Nodal modulator 1 (A0A087X117), Homo sapiens

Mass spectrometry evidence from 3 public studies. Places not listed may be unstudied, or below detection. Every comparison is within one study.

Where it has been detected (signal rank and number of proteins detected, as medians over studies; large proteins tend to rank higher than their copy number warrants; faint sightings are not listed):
• CHME3 cells — #440 of 3800 (1 study)

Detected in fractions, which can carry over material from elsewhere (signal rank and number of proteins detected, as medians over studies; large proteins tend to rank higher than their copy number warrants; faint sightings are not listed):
• Huh7 cells, nucleus — #1100 of 4200 (1 study)

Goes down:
• formalin-fixed paraffin-embedded vs fresh frozen preservation [WHO grade I meningioma tumour tissue from patients]: 1.6× (n=8)